**SPBP35G2.14 (Pumilio domain-containing protein P35G2.14), Schizosaccharomyces pombe**

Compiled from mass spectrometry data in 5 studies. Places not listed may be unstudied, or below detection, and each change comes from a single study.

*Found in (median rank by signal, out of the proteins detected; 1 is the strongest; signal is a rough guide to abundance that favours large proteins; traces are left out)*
- cultured cells: no. 1100 of 2400 (3 studies, 1000 to 1300)

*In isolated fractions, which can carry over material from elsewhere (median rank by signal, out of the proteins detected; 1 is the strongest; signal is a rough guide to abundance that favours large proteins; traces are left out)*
- cultured cells, culture medium: no. 440 of 2800 (1 study)

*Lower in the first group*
- phosphate-free medium for 24 h vs before starvation, in Schizosaccharomyces pombe whole-cell lysates: 1.4-fold
- phosphate starvation for 12 h vs phosphate-replete medium, in culture medium of Schizosaccharomyces pombe cells grown in defined synthetic medium for 12 h: 1.5-fold (n=3)